**NHP2, Ribonucloprotein, Sus scrofa [A0A287BMH8]**

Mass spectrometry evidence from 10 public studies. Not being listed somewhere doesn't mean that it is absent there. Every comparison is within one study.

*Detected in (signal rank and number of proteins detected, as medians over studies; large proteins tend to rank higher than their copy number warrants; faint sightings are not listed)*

- pancreatic ductal organoids: no. 1300 of 8300 (1 study)
- peripheral blood mononuclear cells: no. 860 of 2800 (1 study)
- proximal colon: no. 1200 of 3500 (1 study)
- pancreas: no. 1800 of 6500 (2 studies, 980 to 2500)
- lung: no. 2000 of 6100 (1 study)
- cecum: no. 1700 of 3500 (1 study)
- liver: no. 2300 of 5600 (1 study)
- kidney: no. 2300 of 3300 (1 study)
- lung: no. 2700 of 4600 (1 study)
- anterior pituitary cells: no. 4400 of 6400 (1 study)